Title: Pak3 – Non-specific serine/threonine protein kinase in Drosophila melanogaster [A0A0B4KGS4]

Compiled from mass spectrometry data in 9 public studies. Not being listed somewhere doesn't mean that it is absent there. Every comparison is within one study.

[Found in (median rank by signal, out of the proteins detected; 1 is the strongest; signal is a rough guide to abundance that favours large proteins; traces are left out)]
- prepupa [no. 1300 of 6900 (1 study)]
- S2R+ cells [no. 1100 of 4200 (1 study)]
- larva [no. 2000 of 5100 (2 studies, 980 to 3000)]
- testis [no. 2200 of 5700 (1 study)]
- midgut [no. 1300 of 1900 (2 studies, 950 to 1700)]
- head [no. 3600 of 5800 (2 studies, 2900 to 4200)]

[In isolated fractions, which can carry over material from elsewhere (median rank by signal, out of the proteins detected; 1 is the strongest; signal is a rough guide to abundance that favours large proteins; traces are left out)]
- L2-4 cells, final pellet [no. 350 of 3300 (1 study)]
- L2-4 cells, soluble nuclear extract [no. 1100 of 3800 (1 study)]